== Multidrug resistance-associated protein 1 (ABCC1) in Bos taurus ==

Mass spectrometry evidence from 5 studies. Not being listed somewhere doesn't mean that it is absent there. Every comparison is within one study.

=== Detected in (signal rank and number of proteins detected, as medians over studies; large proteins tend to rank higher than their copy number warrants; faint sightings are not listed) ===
testis  no. 1200 of 4400 (1 study)
myoblasts  no. 1800 of 4800 (1 study)
granulosa cells  no. 2400 of 4100 (1 study)
anterior pituitary  no. 2500 of 3800 (1 study)

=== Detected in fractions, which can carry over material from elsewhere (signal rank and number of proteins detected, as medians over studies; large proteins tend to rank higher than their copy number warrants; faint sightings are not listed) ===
BL20 cells, extracellular vesicles (Bos taurus with Theileria annulata)  no. 190 of 810 (1 study)

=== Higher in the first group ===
conventional differentiation medium vs undifferentiated myoblasts in myoblast medium, in primary bovine myoblast lines derived from skeletal muscle and expanded in culture: 1.4× (n=2)